# FixH family protein (PA14_44430), Pseudomonas aeruginosa

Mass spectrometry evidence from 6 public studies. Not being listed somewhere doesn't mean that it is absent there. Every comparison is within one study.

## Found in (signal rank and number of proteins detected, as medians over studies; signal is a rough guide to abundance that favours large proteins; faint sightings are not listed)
- cultured cells — rank 1200 of 2700 (5 studies, 1000 to 2200)

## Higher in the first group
- Pseudomonas aeruginosa PA14 liquid cultures | 6 h vs 1 h of growth | 1.6x (n=4)
- Pseudomonas aeruginosa PA14 liquid cultures | 10 h vs 1 h of growth | 1.7x (n=4)